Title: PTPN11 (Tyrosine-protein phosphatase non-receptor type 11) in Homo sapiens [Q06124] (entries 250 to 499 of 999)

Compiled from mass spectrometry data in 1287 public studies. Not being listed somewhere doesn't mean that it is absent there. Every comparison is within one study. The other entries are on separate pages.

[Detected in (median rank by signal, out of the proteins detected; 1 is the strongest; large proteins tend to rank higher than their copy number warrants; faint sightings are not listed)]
SW1990 cells [rank 1400 of 7000 (1 study)]
neurons [rank 1200 of 5800 (1 study)]
HFFF-TERT fibroblasts (Homo sapiens with human cytomegalovirus) [rank 1200 of 5800 (1 study)]
EBC-1 cells [rank 1400 of 7100 (1 study)]
SK-OV-3 cells [rank 1100 of 4400 (4 studies, 960 to 1500)]
NCI-H23 cells [rank 1200 of 5400 (2 studies, 980 to 1500)]
K029A cells [rank 1300 of 6600 (1 study)]
HMy2.C1R cells [rank 1500 of 7700 (1 study)]
umbilical vein endothelial cells [rank 1200 of 5600 (4 studies, 930 to 2100)]
HFF-1 cells (Homo sapiens with Monkeypox virus) [rank 920 of 3000 (1 study)]
B cells [rank 1200 of 4900 (2 studies, 490 to 1800)]
aortic valve [rank 1000 of 3800 (1 study)]
low-grade serous ovarian cancer cells [rank 970 of 3400 (1 study)]
SUM159PT cells [rank 1300 of 5600 (5 studies, 1100 to 1900)]
92-1 cells [rank 910 of 2900 (1 study)]
HCCLM3 cells [rank 1300 of 5800 (1 study)]
red blood cells [rank 490 of 840 (3 studies, 440 to 510)]
EA.hy926 cells [rank 1500 of 7900 (2 studies, 1400 to 1600)]
WPMY-1 cells [rank 930 of 3100 (1 study)]
MOLT-4 cells [rank 1300 of 5600 (2 studies, 970 to 1500)]
KG-1a cells [rank 1300 of 6000 (1 study)]
MIA PaCa-2 cells [rank 1200 of 5100 (11 studies, middle half 1100 to 1700)]
foreskin fibroblasts [rank 920 of 3000 (3 studies, 690 to 950)]
pancreatic β-like cell spheroids [rank 820 of 2400 (1 study)]
Huh7 cells (Homo sapiens with MERS coronavirus) [rank 1400 of 6900 (1 study)]
cerebral organoids [rank 1300 of 5700 (8 studies, middle half 1200 to 1600)]
PLB-985 cells [rank 1300 of 5900 (1 study)]
leukemic stem/progenitor cells [rank 1500 of 7800 (1 study)]
fibroblasts (Homo sapiens with human cytomegalovirus) [rank 1400 of 6600 (1 study)]
HEK293T cells [rank 1200 of 5400 (43 studies, middle half 1000 to 1700)]
U-87 MG cells [rank 1200 of 5200 (4 studies, 460 to 2100)]
SCC13 cells [rank 1100 of 4400 (1 study)]
brain organoids (Homo sapiens with Oropouche virus) [rank 1200 of 5200 (1 study)]
A549 cells (Homo sapiens with Human adenovirus C serotype 5) [rank 1300 of 5600 (1 study)]
metastatic pancreatic ductal adenocarcinoma tumor [rank 1400 of 7000 (1 study)]
keratinocytes [rank 1100 of 4100 (6 studies, 750 to 1900)]
stem cell-derived cardiomyocyte aggregates [rank 1100 of 4000 (1 study)]
brain endothelial cells [rank 1600 of 8500 (1 study)]
HT-29 cells [rank 1500 of 7100 (6 studies, 480 to 2200)]
blood neutrophils [rank 1100 of 4000 (6 studies, 260 to 2200)]
PL-21 cells [rank 1300 of 5700 (1 study)]
RPE1 cells [rank 1100 of 3800 (4 studies, 710 to 1800)]
naive T cells [rank 1300 of 5400 (1 study)]
astrocytes (Homo sapiens with Severe acute respiratory syndrome coronavirus 2) [rank 1300 of 5600 (1 study)]
meibomian gland carcinoma cells [rank 1100 of 3800 (1 study)]
OCI-AML5 cells [rank 1300 of 5900 (1 study)]
pancreatic duct-like organoids [rank 1300 of 5200 (2 studies, 950 to 1600)]
OE19 cells [rank 1000 of 3200 (1 study)]
SD-1 cells [rank 1300 of 5700 (1 study)]
NB1 cells [rank 1600 of 8300 (2 studies, 1200 to 2000)]
SiHa cells (Homo sapiens with Human papillomavirus type 16) [rank 1100 of 3900 (1 study)]
NT2 cells [rank 1400 of 6100 (2 studies, 1300 to 1400)]
Huh7 cells [rank 1500 of 7300 (10 studies, middle half 1400 to 1800)]
memory T cells [rank 1300 of 5500 (1 study)]
pancreatic tumor [rank 1600 of 8200 (2 studies, 1600 to 1700)]
PNT1A cells [rank 1300 of 5300 (1 study)]
IMR-90 cells [rank 1500 of 7500 (1 study)]
QH cells [rank 1100 of 3500 (1 study)]
reticulocytes [rank 610 of 1200 (1 study)]
OVCAR-8 cells [rank 1400 of 6000 (3 studies, 590 to 1500)]
LM3 cells [rank 1300 of 5300 (1 study)]
HPAF-II cells [rank 1100 of 3800 (2 studies, 960 to 1200)]
kidney endothelial cells [rank 1600 of 8500 (1 study)]
embryonic stem cells [rank 1500 of 7200 (5 studies, 1300 to 1900)]
left atrial appendage [rank 840 of 2200 (1 study)]
SK-N-BE(2)-C cells [rank 1200 of 4700 (1 study)]
ovarian tumor [rank 1500 of 7300 (3 studies, 1400 to 1900)]
SEM cells [rank 1600 of 8100 (1 study)]
choroid plexus organoids [rank 1400 of 6300 (1 study)]
intestinal epithelial cell monolayers [rank 1300 of 5500 (1 study)]
astrocytes (Homo sapiens with Human immunodeficiency virus 1 with Severe acute respiratory syndrome coronavirus 2) [rank 1400 of 5600 (1 study)]
Caco-2 cells (Homo sapiens with Severe acute respiratory syndrome coronavirus 2) [rank 1300 of 5100 (4 studies, 820 to 1700)]
stem cell-derived cerebral organoids [rank 1400 of 5600 (1 study)]
infrarenal aorta [rank 880 of 2300 (1 study)]
blood outgrowth endothelial cells [rank 1700 of 8300 (1 study)]
22Rv1 cells [rank 1300 of 5100 (8 studies, middle half 1100 to 1600)]
DAOY cells [rank 1400 of 5900 (2 studies, 1100 to 1700)]
2102Ep cells [rank 1000 of 3200 (1 study)]
left ventricle [rank 1300 of 5000 (5 studies, 900 to 1700)]
lung endothelial cells [rank 1700 of 8500 (1 study)]
diffuse intrinsic pontine glioma cells [rank 940 of 2600 (1 study)]
RD cells [rank 1600 of 7700 (2 studies, 1500 to 1700)]
hTERT RPE-1 cells [rank 1600 of 7100 (3 studies, 540 to 2200)]
bladder cancer cell lines [rank 1300 of 4900 (1 study)]
Huh7 cells (Homo sapiens with SARS coronavirus) [rank 1500 of 6500 (1 study)]
Tig120 fibroblasts [rank 1100 of 3500 (1 study)]
BT-474 cells [rank 1400 of 5800 (4 studies, 380 to 1700)]
liver endothelial cells [rank 1700 of 8400 (1 study)]
breast [rank 1400 of 5900 (3 studies, 1300 to 2500)]
HBEC3-KT cells [rank 1300 of 4600 (1 study)]
cardiac endothelial cells [rank 1700 of 8400 (1 study)]
HFFF2 cells (Homo sapiens with Human betaherpesvirus 5) [rank 1500 of 6800 (1 study)]
trophectoderm stem cells [rank 1000 of 3000 (1 study)]
mitral valve [rank 1000 of 3000 (1 study)]
bone marrow stromal cells [rank 1000 of 2800 (2 studies, 700 to 1300)]
thyroid [rank 830 of 1900 (1 study)]
skin organoid epidermis [rank 1600 of 7100 (1 study)]
high-grade glioma [rank 1100 of 3500 (2 studies)]
BT-20 cells [rank 1500 of 6000 (2 studies, 1100 to 1800)]
induced neurons [rank 1400 of 5900 (5 studies, 1300 to 1600)]
Panc-1 cells [rank 1400 of 5600 (8 studies, middle half 1100 to 1800)]
HEK293A cells [rank 1300 of 4400 (1 study)]
HAP1 cells [rank 1600 of 7100 (11 studies, middle half 1400 to 2000)]
A2780 cells [rank 1500 of 6100 (4 studies, 1300 to 1900)]
CD4+ T cells [rank 1700 of 7700 (3 studies, 1100 to 4200)]
A549 cells (Homo sapiens with Influenza A virus) [rank 1600 of 7100 (4 studies, 1100 to 1900)]
iPSC-derived dopaminergic neurons [rank 1800 of 8800 (1 study)]
H460 cells [rank 1500 of 6500 (1 study)]
AGS cells [rank 1400 of 5300 (3 studies, 1300 to 1500)]
A549 cells (Homo sapiens with Influenza B virus) [rank 1400 of 5300 (1 study)]
brown adipocytes [rank 1100 of 3100 (1 study)]
iPSC-derived astrocytes [rank 1600 of 6800 (4 studies, 1000 to 4500)]
dentate gyrus [rank 1300 of 4900 (1 study)]
LNCaP cells [rank 1500 of 6000 (7 studies, 1100 to 1800)]
iPSC-derived cardioids [rank 1300 of 4600 (1 study)]
endothelial cells [rank 1300 of 4300 (1 study)]
pelvis [rank 1400 of 5400 (1 study)]
dermal microvascular endothelial cells [rank 1600 of 6700 (2 studies, 1500 to 1700)]
CaOV3 cells [rank 1400 of 5000 (1 study)]
U251 cells [rank 1400 of 5400 (3 studies, 1300 to 2100)]
ventricular zone [rank 980 of 2600 (1 study)]
Huh7 cells (Homo sapiens with Severe acute respiratory syndrome coronavirus 2) [rank 1500 of 5900 (2 studies, 1200 to 1800)]
iPSC-derived midbrain dopaminergic neurons [rank 1600 of 6800 (2 studies, 1400 to 1800)]
H4 cells [rank 1400 of 5100 (1 study)]
right atrial appendage [rank 1200 of 3900 (1 study)]
chronic lymphocytic leukemia cells [rank 1200 of 3800 (3 studies, 1200 to 1600)]
LNCaP AI cells [rank 1600 of 6700 (1 study)]
3D bone model [rank 1100 of 3300 (1 study)]
cartilage chondrocytes [rank 1100 of 3100 (1 study)]
SH-SY5Y cells [rank 1700 of 7300 (14 studies, middle half 1300 to 2000)]
SK-N-BE(2) cells [rank 1600 of 6600 (2 studies, 1200 to 2000)]
SCaBER cells [rank 1400 of 5400 (1 study)]
brain microvascular endothelial cells [rank 1400 of 4900 (5 studies, 1200 to 1700)]
UPMD2 cells [rank 1100 of 3200 (1 study)]
ARPE-19 cells [rank 1600 of 6600 (2 studies, 1300 to 1900)]
blood [rank 610 of 950 (1 study)]
Hs 578T cells [rank 1500 of 5600 (2 studies, 1000 to 2000)]
SGBS preadipocytes [rank 1000 of 2600 (1 study)]
colon cancer cells [rank 1600 of 6100 (1 study)]
coronary artery endothelial cells [rank 1200 of 3900 (4 studies, 940 to 1800)]
H9 embryonic stem cells [rank 1300 of 4600 (1 study)]
KCNR cells [rank 1900 of 8700 (1 study)]
visceral adipose tissue [rank 940 of 2300 (3 studies, 810 to 1100)]
coronary artery smooth muscle cells [rank 1200 of 3600 (2 studies)]
HUVEC [rank 1600 of 6300 (6 studies, 1000 to 2800)]
HL-60 cells [rank 1500 of 5700 (3 studies, 1100 to 1800)]
H1299 cells [rank 1700 of 7300 (3 studies, 950 to 2400)]
Mono-Mac-6 cells [rank 1500 of 6000 (1 study)]
thrombus [rank 840 of 1800 (2 studies, 700 to 980)]
HFF-1 cells (Homo sapiens with Human betaherpesvirus 5) [rank 1400 of 5100 (1 study)]
internal thoracic artery endothelial cells [rank 1100 of 3000 (1 study)]
aortic endothelial cells [rank 1600 of 6100 (2 studies, 1400 to 1800)]
astrocytes [rank 1300 of 4000 (3 studies, 1100 to 1300)]
pancreas [rank 1600 of 6200 (3 studies, 580 to 2400)]
MFM223 and MDA-MB-231 cells [rank 1700 of 6900 (1 study)]
myoblasts [rank 1000 of 2700 (2 studies, 920 to 1200)]
umbilical cord blood [rank 950 of 2200 (1 study)]
drain fluid [rank 780 of 1500 (1 study)]
meninges [rank 1100 of 2800 (2 studies, 1000 to 1100)]
Calu-3 cells [rank 1700 of 7400 (2 studies, 1700 to 1800)]
induced pluripotent stem cells [rank 1700 of 7300 (15 studies, middle half 1300 to 2200)]
ReN-derived astrocytes [rank 980 of 2300 (1 study)]
occipital cortex [rank 1300 of 3800 (1 study)]
KM12 cells [rank 1500 of 5500 (2 studies, 710 to 2300)]
articular chondrocytes [rank 1700 of 7200 (1 study)]
neural progenitor cells [rank 1700 of 6500 (4 studies, 640 to 2700)]
HaCaT cells [rank 1600 of 5800 (5 studies, 1100 to 2000)]
esophagus [rank 1600 of 5800 (3 studies, 1300 to 2300)]
QBI-293 cells [rank 1700 of 7000 (1 study)]
MDA-MB-468 cells [rank 1500 of 5600 (5 studies, 910 to 2100)]
IGROV1 cells [rank 1500 of 5200 (1 study)]
THP-1 macrophages [rank 1400 of 4800 (8 studies, middle half 1200 to 1600)]
RERF-LC-KJ cells [rank 1200 of 3300 (1 study)]
A431 cells [rank 1900 of 7900 (3 studies, 1400 to 3500)]
DLD-1 cells [rank 1400 of 4200 (8 studies, middle half 1200 to 1500)]
HFF-1 cells [rank 1400 of 4700 (4 studies, 1000 to 1500)]
dermal fibroblasts [rank 1600 of 5700 (9 studies, middle half 1300 to 1700)]
MV4-11 cells [rank 1700 of 6700 (5 studies, 1100 to 2400)]
A-498 cells [rank 1500 of 5300 (2 studies, 1500 to 1600)]
heart left ventricle [rank 1600 of 5500 (3 studies, 770 to 1600)]
heart [rank 1400 of 4200 (3 studies, 1000 to 2200)]
HT-1080 cells [rank 1500 of 5000 (5 studies, 730 to 1600)]
intrahepatic cholangiocarcinoma cell lines [rank 1100 of 2700 (1 study)]
MCF-7 cells [rank 1400 of 4700 (29 studies, middle half 1000 to 1700)]
spleen [rank 1200 of 3200 (1 study)]
K562 cells [rank 1600 of 6000 (22 studies, middle half 940 to 2000)]
enteroids [rank 1700 of 6300 (1 study)]
NCI-H1975 cells [rank 1600 of 5500 (2 studies, 1500 to 1600)]
DU145 cells [rank 1700 of 6200 (2 studies, 1500 to 1800)]
U937 cells [rank 1600 of 5800 (5 studies, 740 to 1800)]
MCF10A cells [rank 1400 of 4500 (10 studies, middle half 1200 to 1700)]
pelvis bone marrow [rank 1600 of 5500 (1 study)]
cerebellar cortex [rank 830 of 1500 (1 study)]
fibroblasts (Homo sapiens with Human betaherpesvirus 5) [rank 1800 of 6900 (1 study)]
LOUCY cells [rank 1300 of 3600 (1 study)]
T47D cells [rank 1400 of 4300 (8 studies, middle half 910 to 1600)]
PL45 cells [rank 1100 of 2500 (1 study)]
SNU-387 cells [rank 1700 of 6300 (2 studies, 890 to 2500)]
skull [rank 1400 of 4200 (2 studies, 1200 to 1600)]
MOLT-16 cells [rank 1300 of 3400 (1 study)]
regulatory T cells [rank 1200 of 3100 (1 study)]
kidney tubulointerstitium [rank 1800 of 6800 (1 study)]
THP-1 cells [rank 1500 of 4800 (17 studies, middle half 1300 to 1600)]
MNT-1 cells [rank 1600 of 5800 (2 studies, 1200 to 2100)]
MM6 cells [rank 1700 of 5900 (1 study)]
ES-2 cells [rank 1500 of 4800 (1 study)]
MAST109 cells [rank 2000 of 8700 (1 study)]
A431/CCKBR cells [rank 1300 of 3500 (1 study)]
HCA2 fibroblasts [rank 970 of 2000 (1 study)]
dermal lymphatic endothelial cells [rank 1500 of 4600 (1 study)]
SKM-1 cells [rank 1700 of 6000 (1 study)]
prostate cancer cells [rank 2000 of 8400 (2 studies, 1400 to 2600)]
KARPAS-45 cells [rank 1300 of 3400 (1 study)]
tear fluid [rank 1200 of 3000 (5 studies, 1100 to 1400)]
BE(2)-C cells [rank 1600 of 5400 (2 studies, 1200 to 2000)]
fibroblasts [rank 1800 of 6800 (5 studies, 860 to 2600)]
NCH82 cells [rank 1100 of 2600 (1 study)]
trophectoderm-like cells [rank 2000 of 8600 (1 study)]
iPSC-derived neurons [rank 1800 of 6800 (6 studies, 830 to 2400)]
kidney tubules [rank 1500 of 5000 (1 study)]
Caki-1 cells [rank 1300 of 3400 (1 study)]
HD-MB03 cells [rank 1500 of 4300 (2 studies, 1000 to 1900)]
stem cell-derived islets [rank 1500 of 4700 (1 study)]
THP-1 cells (Homo sapiens with Semliki Forest virus) [rank 1600 of 4900 (1 study)]
NCI-H929 cells [rank 2000 of 8500 (1 study)]
AC16 cells [rank 1800 of 6500 (2 studies, 1600 to 2000)]
MEG-01 cells [rank 1900 of 7300 (2 studies, 1100 to 2700)]
ovarian carcinoma [rank 1500 of 4400 (1 study)]
oral squamous cell carcinoma [rank 1500 of 4600 (1 study)]
OV81.2 cells [rank 1900 of 7200 (1 study)]
DKFZ-BT66 cells [rank 1700 of 5700 (1 study)]
conventional CD4+ T cells [rank 1200 of 3000 (1 study)]
UM-UC-3 cells [rank 1400 of 4100 (2 studies, 1300 to 1600)]
lung [rank 1300 of 3400 (7 studies, 970 to 1700)]
SW48 cells [rank 1300 of 3400 (1 study)]
SK-HEP-1 cells [rank 1400 of 3600 (1 study)]
HEL cells [rank 1700 of 5500 (1 study)]
trophoblast stem cells [rank 1600 of 5200 (2 studies)]
A549-ACE2 cells (Homo sapiens with Severe acute respiratory syndrome-related coronavirus) [rank 1700 of 5700 (1 study)]
NCI-H660 cells [rank 2200 of 9500 (1 study)]
MOLM-13 cells [rank 1600 of 4800 (4 studies, 920 to 2000)]
parietal cortex [rank 1400 of 3700 (1 study)]
SK-BR-3 cells [rank 1700 of 5600 (3 studies, 1500 to 2000)]
MDA-MB-436 cells [rank 920 of 1600 (1 study)]
bone marrow mesenchymal stromal cells [rank 1600 of 4800 (2 studies, 900 to 2300)]
CD3+ T cells [rank 1300 of 3100 (1 study)]
Caco-2 cells [rank 1600 of 4900 (6 studies, 150 to 1800)]
vertebra [rank 1700 of 5700 (1 study)]
cultured cancer cells [rank 2100 of 8300 (1 study)]
PC-3 and PC-3M cells [rank 1200 of 2600 (1 study)]